Title: C01G10.9, Methylthioribose-1-phosphate isomerase in Caenorhabditis elegans

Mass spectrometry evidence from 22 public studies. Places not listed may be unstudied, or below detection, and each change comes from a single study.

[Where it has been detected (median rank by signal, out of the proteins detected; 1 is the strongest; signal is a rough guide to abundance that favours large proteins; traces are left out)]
young adult — no. 1800 of 5200 (2 studies, 1400 to 2100)
larva — no. 1700 of 3300 (1 study)
whole organism — no. 2100 of 4800 (4 studies, 1900 to 2700)
whole animal — no. 2200 of 4700 (4 studies, 1500 to 2500)
whole body — no. 2500 of 5100 (7 studies, 1000 to 3500)
dauer larva — no. 1900 of 3100 (1 study)
L4 larva — no. 2900 of 6000 (1 study)

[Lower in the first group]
adult day 10 vs adult day 1, in single whole adult Caenorhabditis elegans worms: 3.6x (n=10)
adult day 10 vs adult day 5, in single whole adult Caenorhabditis elegans worms: 4.1x (n=10)
day 6 vs day 0, wild type, in insoluble protein aggregates from Caenorhabditis elegans: 1.8x (n=3)
added Sip1 vs no added chaperone, in soluble fraction of lysate from non-synchronized hsp-17 deletion Caenorhabditis elegans heated at 37 °C: 1.8x (n=4)
adult day 12 vs adult day 2, both control RNAi, in whole adult Caenorhabditis elegans worms fed E. coli HT115: 2.7x (n=5)

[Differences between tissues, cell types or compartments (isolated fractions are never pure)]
gonad vs intestine, single-worm tissue, in Caenorhabditis elegans: 2.5x lower (n=6)